## Sad1 and UNC84 domain containing 1 (Sun1), Rattus norvegicus [A0A0G2K016]

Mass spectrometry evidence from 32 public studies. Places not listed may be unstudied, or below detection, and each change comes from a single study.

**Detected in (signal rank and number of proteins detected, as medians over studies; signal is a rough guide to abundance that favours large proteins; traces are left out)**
  PC12 cells  rank 360 of 3600 (1 study)
  biotube graft  rank 450 of 1600 (1 study)
  INS-1 cells  rank 930 of 5000 (1 study)
  glomerulus  rank 1800 of 6200 (1 study)
  neurointermediate lobe of pituitary  rank 2200 of 7400 (2 studies, 1700 to 2600)
  heart left ventricle  rank 1500 of 2800 (1 study)
  primitive heart tube  rank 2500 of 7100 (1 study)
  atrial cardiomyocytes  rank 2000 of 4400 (1 study)
  heart primordium  rank 2500 of 7200 (1 study)
  astrocytes  rank 1800 of 3700 (1 study)
  RCS cells  rank 1800 of 3400 (1 study)
  R28 cells  rank 2100 of 4200 (1 study)
  heart  rank 2600 of 6400 (3 studies, 2300 to 3600)
  cardiomyocyte-neuron co-culture  rank 1700 of 2500 (1 study)
  INS-1E cells  rank 3500 of 10000 (1 study)
  lung  rank 3100 of 7600 (2 studies, 2700 to 3500)
  bone marrow mesenchymal stromal cells  rank 3200 of 7300 (1 study)
  spermatids  rank 2600 of 4200 (1 study)
  prostate  rank 2500 of 3900 (1 study)
  spermatocytes  rank 3000 of 4300 (1 study)
  kidney  rank 4000 of 7600 (2 studies, 3100 to 4900)
  kidney tubules  rank 3500 of 5900 (1 study)
  cardiomyocytes  rank 3500 of 5500 (1 study)
  right atrium  rank 3600 of 5700 (1 study)
  testis  rank 3900 of 5600 (1 study)
  NR8383 cells  rank 4100 of 6000 (1 study)
  hippocampus  rank 5000 of 8000 (3 studies, 3200 to 5200)

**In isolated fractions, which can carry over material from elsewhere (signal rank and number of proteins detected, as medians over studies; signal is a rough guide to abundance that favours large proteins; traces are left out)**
  L6 myoblasts, membranes  rank 130 of 6200 (1 study)
  INS-1E cells, nucleus  rank 1000 of 9300 (1 study)

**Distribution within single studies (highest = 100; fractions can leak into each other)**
  fractions of INS-1E cells: nucleus 100, whole 13, membranes 4

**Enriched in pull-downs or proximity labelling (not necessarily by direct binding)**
  PDE3A1-mCherry pull-down vs mCherry alone, in RFP-Trap pull-downs from neonatal rat ventricular myocytes: quantified only in PDE3A1 bait (n=3)

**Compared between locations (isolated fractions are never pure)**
  membrane fraction vs total lysate, in Rattus norvegicus INS-1E cells: 3.8× lower (n=3)
  nucleus vs total lysate, in Rattus norvegicus INS-1E cells: 7.4× higher (n=3)
  tubules vs glomeruli, after ex vivo perifusion, in Rattus norvegicus: 4.7× lower (n=3)
  right atrium vs right ventricle, in heart tissue of rats: 1.7× higher (n=3)

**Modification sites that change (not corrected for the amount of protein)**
  S121 phosphorylation (A0A0G2K016): DNP vs untreated, in differentiated rat L6 myotubes: 4.5× higher (n=4)
  S121 phosphorylation (A0A0G2K016): aripiprazole vs untreated, in differentiated rat L6 myotubes: 4.9× higher (n=4)
  S121 phosphorylation (A0A0G2K016): hyperosmotic stress vs untreated, in differentiated rat L6 myotubes: 2.2× higher (n=3)
  S124 phosphorylation (A0A0G2K016): DNP vs untreated, in differentiated rat L6 myotubes: 4.2× higher (n=4)
  S124 phosphorylation (A0A0G2K016): aripiprazole vs untreated, in differentiated rat L6 myotubes: 4.7× higher (n=4)
  S124 phosphorylation (A0A0G2K016): hyperosmotic stress vs untreated, in differentiated rat L6 myotubes: 2.2× higher (n=3)